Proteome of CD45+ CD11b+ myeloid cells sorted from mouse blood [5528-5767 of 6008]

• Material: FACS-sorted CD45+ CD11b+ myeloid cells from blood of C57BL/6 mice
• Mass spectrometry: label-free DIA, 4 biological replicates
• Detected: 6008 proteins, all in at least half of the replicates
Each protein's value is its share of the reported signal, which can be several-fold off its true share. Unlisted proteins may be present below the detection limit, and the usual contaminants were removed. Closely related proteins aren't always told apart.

5528. Clasrp	0.39 ppm
5529. Gm10033	0.39 ppm
5530. Senp7	0.39 ppm
5531. Tango2	0.39 ppm
5532. Parl	0.39 ppm
5533. Lyrm2	0.39 ppm
5534. Phyh	0.38 ppm
5535. Clstn3	0.38 ppm
5536. Slc25a32	0.38 ppm
5537. Fcgbp	0.38 ppm
5538. Tmub2	0.38 ppm
5539. Kmt2d	0.37 ppm
5540. Ikbke	0.37 ppm
5541. Elf1	0.37 ppm
5542. Ftsj3	0.37 ppm
5543. Hcar2	0.37 ppm
5544. Txnl4a	0.37 ppm
5545. Nfyc	0.37 ppm
5546. Mfn2	0.37 ppm
5547. Dhh	0.36 ppm
5548. Cdk7	0.36 ppm
5549. Gdpgp1	0.36 ppm
5550. Kdm4a	0.36 ppm
5551. Ig heavy chain V region AC38 205.12 (P06330)	0.36 ppm
5552. Abhd15	0.36 ppm
5553. DSCC1	0.36 ppm
5554. Fbxo28	0.36 ppm
5555. Uqcc1	0.36 ppm
5556. Wdtc1	0.35 ppm
5557. Faah	0.35 ppm
5558. Clcn7	0.35 ppm
5559. Tada3	0.35 ppm
5560. Nob1	0.35 ppm
5561. Matk	0.35 ppm
5562. Nifk	0.35 ppm
5563. Sipa1l2	0.35 ppm
5564. Glb1l	0.35 ppm
5565. Gna11	0.35 ppm
5566. Haus6	0.35 ppm
5567. Txndc16	0.35 ppm
5568. Bap1	0.35 ppm
5569. Ralbp1	0.35 ppm
5570. Aasdhppt	0.35 ppm
5571. UPF0235 protein C15orf40 homolog (Q9CRC3)	0.34 ppm
5572. Nfxl1	0.34 ppm
5573. Stn1	0.34 ppm
5574. Atg2a	0.34 ppm
5575. Ddx20	0.34 ppm
5576. Tnrc6b	0.34 ppm
5577. Mrpl28	0.34 ppm
5578. Fchsd1	0.34 ppm
5579. Rrp1b	0.34 ppm
5580. Naa35	0.34 ppm
5581. Mtfmt	0.34 ppm
5582. Aldh7a1	0.34 ppm
5583. Slc12a7	0.34 ppm
5584. Mogat1	0.34 ppm
5585. Pah	0.34 ppm
5586. Epha7	0.34 ppm
5587. Map3k7	0.34 ppm
5588. Dusp22	0.33 ppm
5589. Dusp23	0.33 ppm
5590. Ncor2	0.33 ppm
5591. Acp3	0.33 ppm
5592. Tmem106b	0.33 ppm
5593. Setdb2	0.33 ppm
5594. Card19	0.33 ppm
5595. Aatf	0.33 ppm
5596. Tma16	0.33 ppm
5597. Rsbn1	0.33 ppm
5598. Irak1	0.33 ppm
5599. Itfg1	0.33 ppm
5600. Grpel1	0.32 ppm
5601. Ttc27	0.32 ppm
5602. Hells	0.32 ppm
5603. Mbd3	0.32 ppm
5604. Ttpal	0.32 ppm
5605. Tbc1d22b	0.32 ppm
5606. Tab1	0.32 ppm
5607. Aebp1	0.31 ppm
5608. Sfswap	0.31 ppm
5609. Mapk8ip3	0.31 ppm
5610. Zfp407	0.31 ppm
5611. Tfdp1	0.31 ppm
5612. Znf516	0.31 ppm
5613. Abhd13	0.31 ppm
5614. Trim24	0.31 ppm
5615. Oxnad1	0.31 ppm
5616. Ston2	0.31 ppm
5617. Orc1	0.31 ppm
5618. Iba57	0.31 ppm
5619. Gtf2e2	0.3 ppm
5620. Herc2	0.3 ppm
5621. Psmf1	0.3 ppm
5622. Mlycd	0.3 ppm
5623. Hltf	0.3 ppm
5624. Kpna6	0.3 ppm
5625. Ltbp3	0.3 ppm
5626. Abcb4	0.3 ppm
5627. Baiap2	0.3 ppm
5628. Drosha	0.3 ppm
5629. Atxn2	0.3 ppm
5630. Slc9a6	0.3 ppm
5631. Pisd	0.3 ppm
5632. Meaf6	0.3 ppm
5633. Heatr3	0.29 ppm
5634. Gucy1a1	0.29 ppm
5635. Sec14l1	0.29 ppm
5636. Itgb3bp	0.29 ppm
5637. Nlrc4	0.29 ppm
5638. Orc3	0.29 ppm
5639. Raph1	0.29 ppm
5640. Filip1l	0.29 ppm
5641. Ghdc	0.29 ppm
5642. Bicd2	0.29 ppm
5643. Ube2e1	0.29 ppm
5644. Kin	0.28 ppm
5645. Tbcel	0.28 ppm
5646. Glmn	0.28 ppm
5647. Dpy30	0.28 ppm
5648. Smg5	0.28 ppm
5649. Rsrp1	0.28 ppm
5650. Bltp1	0.28 ppm
5651. Ddx19b	0.28 ppm
5652. Mettl14	0.28 ppm
5653. Cnot2	0.28 ppm
5654. Phf23	0.28 ppm
5655. Hectd4	0.28 ppm
5656. Hirip3	0.27 ppm
5657. Zfp738	0.27 ppm
5658. Galnt3	0.27 ppm
5659. Znf280c	0.27 ppm
5660. Pcsk5	0.27 ppm
5661. Upb1	0.27 ppm
5662. Rbmx2	0.27 ppm
5663. Atp8b4	0.27 ppm
5664. Med4	0.27 ppm
5665. Samd1	0.27 ppm
5666. Ephb3	0.26 ppm
5667. Orc2	0.26 ppm
5668. Cnnm3	0.26 ppm
5669. Rybp	0.26 ppm
5670. Mmut	0.26 ppm
5671. Nbn	0.26 ppm
5672. Lipt2	0.26 ppm
5673. Lztfl1	0.26 ppm
5674. Grwd1	0.26 ppm
5675. Rin2	0.25 ppm
5676. Casp4	0.25 ppm
5677. Matn2	0.25 ppm
5678. Hsd17b7	0.25 ppm
5679. Ric1	0.25 ppm
5680. Ino80c	0.25 ppm
5681. Smyd3	0.24 ppm
5682. Taf6l	0.24 ppm
5683. Septin10	0.24 ppm
5684. Noc2l	0.24 ppm
5685. Usf1	0.24 ppm
5686. Tns1	0.24 ppm
5687. Gpatch1	0.24 ppm
5688. Hdac5	0.24 ppm
5689. Crybg3	0.24 ppm
5690. Asnsd1	0.24 ppm
5691. Smad1	0.24 ppm
5692. Slc38a10	0.24 ppm
5693. Vnn3	0.24 ppm
5694. Thap12	0.24 ppm
5695. Chst15	0.24 ppm
5696. Timeless	0.24 ppm
5697. Tubgcp6	0.24 ppm
5698. Grap2	0.23 ppm
5699. Map3k6	0.23 ppm
5700. Exoc6b	0.23 ppm
5701. Tor1aip2	0.23 ppm
5702. Transmembrane protein C16orf54 homolog (Q8C708)	0.23 ppm
5703. Grk5	0.23 ppm
5704. Mtif2	0.23 ppm
5705. Kmt2a	0.23 ppm
5706. Bcl2l11	0.23 ppm
5707. Tdg	0.23 ppm
5708. Marf1	0.23 ppm
5709. Kbtbd2	0.23 ppm
5710. Ppp4r3b	0.22 ppm
5711. Snapin	0.22 ppm
5712. Gpt	0.22 ppm
5713. Fndc3a	0.22 ppm
5714. Aplp2	0.22 ppm
5715. Gm21970	0.22 ppm
5716. Tnk2	0.22 ppm
5717. Map3k1	0.22 ppm
5718. Kansl3	0.22 ppm
5719. Slc25a40	0.22 ppm
5720. Serpina1b	0.22 ppm
5721. Ehmt2	0.22 ppm
5722. Clec16a	0.22 ppm
5723. Cyp4v2	0.21 ppm
5724. Prkci	0.21 ppm
5725. Maip1	0.21 ppm
5726. Nudt14	0.21 ppm
5727. Tmem65	0.21 ppm
5728. Mfsd6	0.21 ppm
5729. Zfp933	0.21 ppm
5730. Pecr	0.21 ppm
5731. Adck1	0.21 ppm
5732. Alg3	0.21 ppm
5733. Trpc4ap	0.21 ppm
5734. Scaf1	0.21 ppm
5735. Tnfrsf1a	0.21 ppm
5736. Optn	0.21 ppm
5737. Klrk1	0.21 ppm
5738. Smg6	0.21 ppm
5739. Cnot11	0.2 ppm
5740. Atp9b	0.2 ppm
5741. Mrpl21	0.2 ppm
5742. Utp6	0.2 ppm
5743. Serping1	0.2 ppm
5744. Afdn	0.2 ppm
5745. Setd2	0.2 ppm
5746. Mvb12b	0.2 ppm
5747. Atp7a	0.19 ppm
5748. Mrps21	0.19 ppm
5749. Cd2	0.19 ppm
5750. R3hdm1	0.19 ppm
5751. Mplkip	0.19 ppm
5752. Abhd17a	0.19 ppm
5753. Med13	0.19 ppm
5754. Mark3	0.19 ppm
5755. Phf11	0.19 ppm
5756. Npr3	0.19 ppm
5757. Sytl4	0.19 ppm
5758. Eepd1	0.19 ppm
5759. Sos1	0.19 ppm
5760. Zfp825	0.19 ppm
5761. Spice1	0.19 ppm
5762. Nkap	0.19 ppm
5763. Pask	0.18 ppm
5764. Rexo4	0.18 ppm
5765. H1f10	0.18 ppm
5766. Cebpz	0.18 ppm
5767. Pip5k1a	0.18 ppm